**Macaca fascicularis TMED4, Transmembrane p24 trafficking protein 4**

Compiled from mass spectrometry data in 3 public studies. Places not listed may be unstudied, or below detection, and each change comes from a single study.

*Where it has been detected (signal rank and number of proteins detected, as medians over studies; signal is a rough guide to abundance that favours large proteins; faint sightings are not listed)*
* spinal cord  rank 3000 of 5200 (1 study)
* liver  rank 2800 of 4300 (1 study)
* cerebral cortex  rank 3300 of 5300 (1 study)

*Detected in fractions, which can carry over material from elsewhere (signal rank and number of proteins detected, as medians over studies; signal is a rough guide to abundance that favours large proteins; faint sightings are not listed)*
* cerebral cortex, synaptosomes  rank 2400 of 7900 (1 study)